# CDK1 – Cyclin-dependent kinase 1, Gallus gallus

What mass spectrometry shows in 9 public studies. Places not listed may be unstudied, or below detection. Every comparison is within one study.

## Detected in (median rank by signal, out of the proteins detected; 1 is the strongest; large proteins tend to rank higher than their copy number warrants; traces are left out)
• midbrain  #130 of 5800 (1 study)
• DF-1 cells  #190 of 2800 (1 study)
• DF-1 cells (Gallus gallus with Infectious bursal disease virus)  #210 of 2900 (1 study)
• DT40 cells  #300 of 5100 (2 studies, 270 to 320)
• chondrogenic micromass culture  #560 of 5900 (1 study)
• bursa of Fabricius (Gallus gallus with Reticuloendotheliosis virus)  #780 of 5600 (1 study)
• embryonic fibroblasts  #820 of 2300 (1 study)
• brain  #1700 of 6300 (1 study)

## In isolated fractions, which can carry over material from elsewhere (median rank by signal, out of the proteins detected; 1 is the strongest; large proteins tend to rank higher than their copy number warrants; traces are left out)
• cultured cells, chromosome scaffold  #51 of 300 (1 study)
• DT40 cells, chromatin  #300 of 4200 (1 study)

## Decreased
• chondrogenic micromass cultures from chicken embryonic limb bud chondroprogenitor cells; day 15 vs day 1 of chondrogenic culture: 7.4× (n=3)
• chondrogenic micromass cultures from chicken embryonic limb bud chondroprogenitor cells; day 6 vs day 1 of chondrogenic culture: 4.5× (n=3)

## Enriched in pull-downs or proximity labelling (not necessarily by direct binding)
• pull-downs of centriolar satellites from sucrose gradient fractions of chicken CEP152 knockout DT40 cells expressing PCM1-GFP; anti-GFP pull-down of PCM1-GFP vs IgG control pull-down, in CEP152 knockout cells: quantified only in anti-GFP PCM1 (n=3)